Small molecules identified in female mouse thymus by untargeted LC-MS/MS

Thymus glands were dissected from adult female mice one or six days after a single intraperitoneal dose of ampicillin, vancomycin or saline. Homogenised tissue was extracted with methanol and analysed by reversed-phase LC-MS/MS in positive ion mode, with compounds named by matching fragment spectra to libraries. All groups are pooled.

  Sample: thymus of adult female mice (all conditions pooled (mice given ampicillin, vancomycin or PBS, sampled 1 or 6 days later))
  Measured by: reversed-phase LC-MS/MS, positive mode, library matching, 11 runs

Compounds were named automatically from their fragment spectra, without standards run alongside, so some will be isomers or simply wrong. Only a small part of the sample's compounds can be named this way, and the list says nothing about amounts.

Compound,Runs identified in
Arginine,11/11
Glycerophosphocholine,11/11
Pantothenic acid,11/11
Phosphocholine,11/11
Spermidine,11/11
Spermine,11/11
Glutamic acid,10/11
N6-Succinyladenosine,9/11
CDP-choline,7/11
Taurine,7/11
gamma-Glutamylmethionine,3/11
Glu-Tyr,3/11
Guanine,2/11
Histidine,2/11
S-Adenosylmethionine,2/11

The polyamines spermine and spermidine were identified in every run, fitting the rapidly dividing developing T cells that fill the thymus. CDP-choline, an intermediate in phosphatidylcholine synthesis, also appears repeatedly.